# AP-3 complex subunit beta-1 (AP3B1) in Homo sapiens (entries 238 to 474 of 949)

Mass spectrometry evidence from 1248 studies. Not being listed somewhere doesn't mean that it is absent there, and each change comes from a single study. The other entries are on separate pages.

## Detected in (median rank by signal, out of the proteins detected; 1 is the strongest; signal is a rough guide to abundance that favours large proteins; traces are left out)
B cells; no. 940 of 4400 (2 studies, 570 to 1300)
ES-2 cells; no. 980 of 4800 (1 study)
bronchial epithelial cells (Homo sapiens with Severe acute respiratory syndrome coronavirus 2); no. 1000 of 5400 (1 study)
melanoma; no. 1200 of 7300 (3 studies, 970 to 2000)
liver spheroids; no. 1100 of 5900 (1 study)
RD cells; no. 1300 of 7700 (2 studies, 980 to 1500)
HCT116 cells; no. 1100 of 5400 (31 studies, middle half 700 to 1400)
gingival fibroblasts (Homo sapiens with Human alphaherpesvirus 1); no. 1000 of 5200 (1 study)
OPM-2 cells; no. 1300 of 8100 (1 study)
SK-MEL-147 cells; no. 1300 of 8000 (1 study)
skin organoid epidermis; no. 1200 of 7100 (1 study)
colorectal adenoma; no. 1000 of 5200 (2 studies, 430 to 1700)
A549 cells; no. 1200 of 6300 (27 studies, middle half 800 to 1700)
olfactory neuroepithelial cells; no. 790 of 2900 (1 study)
H1792 cells; no. 790 of 2900 (1 study)
HT-29 cells; no. 1300 of 7500 (5 studies, 760 to 1600)
2102Ep cells; no. 830 of 3200 (1 study)
PL-21 cells; no. 1100 of 5700 (1 study)
U251 cells; no. 1100 of 5400 (3 studies, 1000 to 1900)
articular chondrocytes; no. 1300 of 7200 (1 study)
A549 cells (Homo sapiens with Influenza A virus); no. 1200 of 7100 (4 studies, 920 to 1700)
skin fibroblasts; no. 950 of 4100 (9 studies, middle half 590 to 1200)
microglia; no. 1300 of 7200 (1 study)
NB1 cells; no. 1400 of 8300 (2 studies)
induced pluripotent stem cells; no. 1300 of 7000 (20 studies, middle half 1100 to 1600)
MM6 cells; no. 1200 of 5900 (1 study)
NCI-H1975 cells; no. 1100 of 5500 (2 studies, 750 to 1500)
MelJuSo cells; no. 1100 of 5000 (2 studies, 640 to 1500)
SCC61 cells; no. 880 of 3300 (1 study)
myoblasts; no. 790 of 2700 (2 studies, 780 to 800)
DKFZ-BT66 cells; no. 1200 of 5700 (1 study)
bronchial epithelial cells; no. 1100 of 5500 (1 study)
A549 cells (Homo sapiens with Human adenovirus C serotype 5); no. 1100 of 5600 (1 study)
adipose tissue mast cells; no. 830 of 3000 (1 study)
kidney tubules; no. 1100 of 5000 (1 study)
NCI-H838 cells; no. 860 of 3100 (1 study)
macrophages; no. 920 of 3600 (2 studies, 620 to 1200)
mammary xenograft tumor (Homo sapiens with Mus musculus); no. 1400 of 8100 (1 study)
mammary epithelial and breast cancer cell lines; no. 1000 of 4300 (1 study)
MFM223 and MDA-MB-231 cells; no. 1300 of 6900 (1 study)
T-ALL cells; no. 1300 of 7500 (1 study)
intestinal epithelial cell monolayers; no. 1200 of 5500 (1 study)
CHLA-266 cells; no. 820 of 2700 (1 study)
colorectal cancer organoids; no. 1200 of 6300 (2 studies, 570 to 1900)
luminal progenitor cells; no. 1200 of 5800 (1 study)
neuroepithelial stem cells; no. 890 of 3200 (1 study)
RPE1 cells; no. 970 of 3800 (4 studies, 740 to 1700)
SD-1 cells; no. 1200 of 5700 (1 study)
skin mast cells; no. 850 of 2900 (1 study)
OE33 cells; no. 1200 of 5500 (1 study)
intermediate monocytes; no. 1000 of 4100 (1 study)
iPSC-derived myoblasts; no. 1200 of 5700 (1 study)
MIA PaCa-2 cells; no. 1200 of 5600 (10 studies, middle half 660 to 1400)
MDA-MB-231 cells; no. 1100 of 4700 (34 studies, middle half 720 to 1500)
cardiac fibroblasts; no. 910 of 3200 (2 studies, 780 to 1000)
aortic endothelial cells; no. 1300 of 6100 (2 studies, 740 to 1800)
NCI-H2030 cells; no. 1200 of 5600 (2 studies, 940 to 1500)
breast; no. 1300 of 6600 (2 studies, 780 to 1800)
chronic lymphocytic leukemia cells; no. 1000 of 3800 (3 studies, 610 to 1200)
Huh7 cells (Homo sapiens with Severe acute respiratory syndrome coronavirus 2); no. 1200 of 5900 (2 studies, 1200 to 1300)
iPS cells; no. 940 of 3400 (5 studies, 730 to 1000)
CD34+ hematopoietic stem/progenitor cells; no. 1400 of 7000 (1 study)
Mono-Mac-6 cells; no. 1300 of 6000 (1 study)
A375 cells; no. 1300 of 5900 (12 studies, middle half 1100 to 1800)
iPSC-derived endothelial cells; no. 1300 of 6700 (1 study)
embryonic stem cells; no. 1400 of 7100 (6 studies, 390 to 2000)
SIG-M5 cells; no. 1300 of 5800 (1 study)
Calu-3 cells; no. 1400 of 7400 (2 studies, 1300 to 1600)
293T cells; no. 1200 of 5400 (2 studies, 1100 to 1400)
tumor pericytes; no. 1200 of 5600 (1 study)
adipocytes; no. 1000 of 3700 (2 studies, 720 to 1300)
SH-SY5Y cells; no. 1400 of 7300 (14 studies, middle half 1000 to 2100)
MCF10A cells; no. 1100 of 4500 (10 studies, middle half 720 to 1400)
brain endothelial cells; no. 1500 of 8500 (1 study)
HEK293 cells; no. 1200 of 5500 (48 studies, middle half 960 to 1600)
blood outgrowth endothelial cells; no. 1500 of 8300 (1 study)
enteroids; no. 1300 of 6300 (1 study)
CD4+CCR6+ T cells; no. 1200 of 5000 (1 study)
KM12C cells; no. 1400 of 6800 (1 study)
peripheral blood leukemia cells; no. 1300 of 5600 (3 studies, 1200 to 1400)
prostate cancer organoids; no. 1400 of 7100 (1 study)
bone marrow mesenchymal stromal cells; no. 1200 of 4800 (2 studies, 680 to 1700)
RC-K8 cells; no. 1500 of 7800 (1 study)
3D bone model; no. 980 of 3300 (1 study)
KGN cells; no. 1100 of 4100 (3 studies, 810 to 1300)
PC-3 cells; no. 1200 of 4900 (8 studies, middle half 950 to 1300)
peripheral blood AML blasts; no. 1300 of 5500 (1 study)
THP-1 cells; no. 1100 of 4400 (17 studies, middle half 730 to 1300)
A549 cells (Homo sapiens with Severe acute respiratory syndrome coronavirus 2); no. 1100 of 4100 (4 studies, 690 to 1500)
AsPC-1 cells; no. 1100 of 4000 (3 studies, 710 to 1300)
K562 cells; no. 1300 of 6000 (22 studies, middle half 1100 to 1800)
epidermis of skin equivalent; no. 1000 of 3700 (1 study)
urothelial tumor cells; no. 1000 of 3700 (1 study)
nasal epithelium ALI culture (Homo sapiens with Severe acute respiratory syndrome coronavirus 2); no. 1100 of 4300 (1 study)
gastric cancer cell lines; no. 1500 of 7500 (1 study)
U2OS cells; no. 1300 of 5400 (17 studies, middle half 1000 to 1600)
liver endothelial cells; no. 1600 of 8400 (1 study)
differentiated neurons; no. 980 of 3200 (1 study)
Huh7 cells; no. 1500 of 7200 (11 studies, middle half 1200 to 2000)
Capan-2 cells; no. 1200 of 4900 (1 study)
pancreatic islets; no. 1200 of 4700 (3 studies, 440 to 1400)
RS4;11 cells; no. 1300 of 5800 (1 study)
hepatic progenitor cells; no. 1000 of 3400 (1 study)
HepAD38 cells; no. 1200 of 4400 (1 study)
endothelial colony forming cells; no. 1600 of 8300 (1 study)
ME-1 cells; no. 1300 of 5800 (1 study)
HaCaT cells; no. 1200 of 4900 (6 studies, 640 to 1500)
iPSC-derived microglia; no. 1200 of 4800 (4 studies, 360 to 1400)
umbilical vein endothelial cells; no. 1300 of 5400 (5 studies, 980 to 1300)
LP-1 cells; no. 1600 of 8100 (1 study)
bronchoalveolar lavage fluid; no. 1200 of 4600 (1 study)
HEK293T cells; no. 1300 of 5300 (45 studies, middle half 1100 to 1800)
fibroblastic foci; no. 920 of 2700 (1 study)
kidney endothelial cells; no. 1600 of 8500 (1 study)
nasal epithelium ALI culture; no. 1200 of 4300 (1 study)
OVSAHO cells; no. 1300 of 5000 (1 study)
honeycomb cyst airway; no. 1100 of 3500 (1 study)
OCI-AML3 cells; no. 1100 of 4100 (3 studies, 390 to 1400)
MDA-MB-415 cells; no. 1100 of 4000 (1 study)
thoracic aorta; no. 1500 of 6800 (1 study)
H1299 cells; no. 1500 of 7300 (3 studies, 1200 to 1600)
A549-ACE2 cells; no. 1400 of 5700 (3 studies, 670 to 1500)
neural progenitor cells; no. 1500 of 7300 (3 studies, 1300 to 2800)
A549-ACE2 cells (Homo sapiens with Severe acute respiratory syndrome coronavirus 2); no. 1400 of 5700 (3 studies, 650 to 1500)
KG-1 cells; no. 1400 of 6000 (1 study)
memory T cells; no. 1300 of 5500 (1 study)
glioblastoma stem cells; no. 1100 of 3400 (1 study)
internal thoracic artery endothelial cells; no. 1000 of 3000 (1 study)
OV81.2 cells; no. 1600 of 7200 (1 study)
HFF-1 cells (Homo sapiens with Monkeypox virus); no. 1000 of 3000 (1 study)
podocytes; no. 950 of 2700 (2 studies, 780 to 1100)
blood serum; no. 670 of 1300 (1 study)
patient-derived tumoroids; no. 1500 of 6600 (1 study)
cardiac endothelial cells; no. 1700 of 8400 (1 study)
lung endothelial cells; no. 1700 of 8500 (1 study)
cerebral organoids; no. 1400 of 6100 (6 studies, 760 to 2100)
PLB-985 cells; no. 1400 of 5900 (1 study)
HEK293 Flp-In cells; no. 1700 of 8400 (1 study)
iPSC-derived astrocytes; no. 1500 of 6800 (4 studies, 1100 to 2300)
glomerulus; no. 1000 of 2900 (2 studies, 850 to 1200)
BLM cells; no. 1600 of 7700 (1 study)
trophoblast stem cells; no. 1300 of 5200 (2 studies, 1200 to 1500)
SW48 cells; no. 1100 of 3400 (1 study)
colon goblet cells; no. 1500 of 6800 (1 study)
SeAx cells; no. 1100 of 3500 (1 study)
HMy2.C1R cells; no. 1600 of 7700 (1 study)
HEL92.1.7 cells; no. 1400 of 5800 (1 study)
exocrine pancreas; no. 1400 of 5800 (2 studies)
thyroid gland; no. 1200 of 4100 (2 studies, 1100 to 1300)
CD4+ T cells; no. 1600 of 7700 (3 studies, 1300 to 3600)
astrocytes; no. 1200 of 4000 (3 studies, 1000 to 1300)
MOLT-4 cells; no. 1400 of 5600 (2 studies, 1300 to 1500)
activated CD4+ T cells; no. 1100 of 3400 (1 study)
iPSC-derived neural cells; no. 1700 of 8300 (1 study)
Huh1 cells; no. 1400 of 5900 (2 studies, 710 to 2200)
OCI-AML2 cells; no. 1500 of 6100 (1 study)
HPAC cells; no. 1200 of 4300 (2 studies, 1100 to 1400)
naive T cells; no. 1400 of 5400 (1 study)
metastatic tumor; no. 870 of 2100 (1 study)
C3A cells; no. 1100 of 3400 (1 study)
RT-112 cells; no. 970 of 2600 (2 studies, 360 to 1600)
1321N1 cells; no. 2000 of 11000 (1 study)
KM12SM cells; no. 1600 of 6700 (1 study)
TT cells; no. 1700 of 8100 (1 study)
diffuse intrinsic pontine glioma cells; no. 1100 of 3300 (1 study)
glioblastoma cells; no. 1400 of 5000 (6 studies, 900 to 2700)
KBM-7 cells; no. 1700 of 7500 (1 study)
astrocytes (Homo sapiens with Severe acute respiratory syndrome coronavirus 2); no. 1400 of 5600 (1 study)
pheochromocytoma cells; no. 1200 of 3600 (1 study)
LS174T cells; no. 1300 of 4700 (2 studies, 1200 to 1400)
MM.1S cells; no. 1400 of 5400 (7 studies, 270 to 1600)
colon; no. 1300 of 4300 (8 studies, middle half 1100 to 1500)
kidney; no. 1200 of 3600 (6 studies, 510 to 1700)
SW620 cells; no. 1600 of 6500 (5 studies, 1100 to 2100)
MCF7-TR cells; no. 1100 of 3100 (1 study)
NT2-D1 cells; no. 1400 of 4800 (1 study)
bone marrow mesenchymal progenitor cells; no. 1100 of 3500 (1 study)
monocytes (Homo sapiens with Zika virus); no. 1000 of 2800 (1 study)
MCF-7 cells; no. 1300 of 4600 (31 studies, middle half 1000 to 1700)
brown adipocytes; no. 1100 of 3100 (1 study)
low-density neutrophils; no. 1100 of 3200 (1 study)
decidua; no. 860 of 1900 (1 study)
acute myeloid leukemia cells; no. 1300 of 4300 (1 study)
Kasumi-1 cells; no. 1300 of 4200 (3 studies, 1200 to 1600)
A549-ACE2 cells (Homo sapiens with Severe acute respiratory syndrome-related coronavirus); no. 1500 of 5700 (1 study)
NCI-H660 cells; no. 1900 of 9500 (1 study)
DLD-1 cells; no. 1300 of 4200 (8 studies, middle half 1100 to 1400)
T cells; no. 1300 of 4000 (5 studies, 1100 to 1800)
HCT-15 cells; no. 1500 of 5400 (1 study)
pancreatic cancer cells; no. 1600 of 6300 (3 studies, 1500 to 1600)
T24 cells; no. 1100 of 3000 (3 studies)
stem cell-derived islets; no. 1400 of 4700 (1 study)
exocrine pancreas parenchyma; no. 1000 of 2500 (1 study)
lung tumor; no. 1400 of 4700 (5 studies, 920 to 4400)
SKM-1 cells; no. 1600 of 6000 (1 study)
breast tumor; no. 1300 of 4400 (6 studies, 600 to 2500)
H460 cells; no. 1600 of 6500 (1 study)
skin; no. 1200 of 3700 (7 studies, 300 to 3000)
lung microvascular endothelial cells; no. 1400 of 4600 (1 study)
lung adenocarcinoma cells; no. 1700 of 7100 (2 studies, 1300 to 2100)
colon mucosa; no. 1200 of 3700 (4 studies, 1100 to 1600)
H226 cells; no. 1100 of 3100 (1 study)
HPAF-II cells; no. 1300 of 3800 (2 studies, 1100 to 1400)
H441 cells; no. 1800 of 7600 (3 studies, 1400 to 2000)
NCI-H23 cells; no. 1500 of 5400 (2 studies, 1000 to 2000)
THP-1 cells (Homo sapiens with Mycobacterium marinum); no. 1100 of 3100 (1 study)
kidney organoids; no. 1300 of 4200 (1 study)
OMM2.5 cells; no. 1200 of 3400 (1 study)
Burkitt lymphoma tumor; no. 1400 of 4900 (1 study)
JSQ-3 cells; no. 1200 of 3300 (1 study)
monocyte-derived macrophages; no. 1400 of 4300 (9 studies, middle half 760 to 1700)
AML blasts; no. 1600 of 5800 (2 studies)
BJ fibroblasts; no. 1000 of 2500 (1 study)
HepG2 cells; no. 1600 of 6000 (20 studies, middle half 1200 to 2000)
HUVEC-CS cells; no. 1600 of 5900 (1 study)
A431 cells; no. 1600 of 6200 (4 studies, 1500 to 2100)
SQ20B cells; no. 1200 of 3200 (1 study)
astrocytes (Homo sapiens with Human immunodeficiency virus 1 with Severe acute respiratory syndrome coronavirus 2); no. 1600 of 5600 (1 study)
H4 neuroglioma cells; no. 1200 of 3500 (1 study)
T-REx-293 cells; no. 1800 of 7100 (2 studies, 650 to 2900)
RCC4 cells; no. 1700 of 6300 (1 study)
blood neutrophils; no. 1300 of 3800 (9 studies, middle half 1000 to 1600)
NB4 cells; no. 1500 of 4900 (2 studies, 1400 to 1500)
Jurkat cells; no. 1700 of 6500 (13 studies, middle half 1600 to 2100)
VCaP cells; no. 1800 of 7100 (1 study)
metastatic pancreatic ductal adenocarcinoma tumor; no. 1800 of 7000 (1 study)
ChiPS4 cells; no. 1300 of 3900 (1 study)
temporal artery; no. 1400 of 4200 (1 study)
coronary artery endothelial cells; no. 1300 of 3900 (4 studies, 1100 to 1400)
PC-3 and PC-3M cells; no. 1100 of 2600 (1 study)
monocytes; no. 1100 of 2800 (3 studies, 1100 to 1500)
germinal vesicle oocytes; no. 1600 of 6000 (1 study)
intestinal organoid monolayers (Homo sapiens with microbial community); no. 1700 of 6300 (1 study)
subcutaneous adipose tissue; no. 1200 of 3100 (4 studies, 820 to 2200)
C-33 A cells; no. 790 of 1400 (1 study)
KMS-34 cells; no. 1500 of 4700 (1 study)
iPSC-derived cardiomyocytes; no. 1500 of 4600 (8 studies, middle half 1200 to 1900)